Title: U4/U6.U5 small nuclear ribonucleoprotein 27 kDa protein (SNRNP27) in Sus scrofa

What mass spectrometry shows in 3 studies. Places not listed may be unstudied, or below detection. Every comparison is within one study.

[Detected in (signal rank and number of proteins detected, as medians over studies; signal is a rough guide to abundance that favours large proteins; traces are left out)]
- pituitary gland  no. 3000 of 6400 (1 study)
- pancreas  no. 3700 of 6900 (1 study)
- pancreatic ductal organoids  no. 4500 of 8300 (1 study)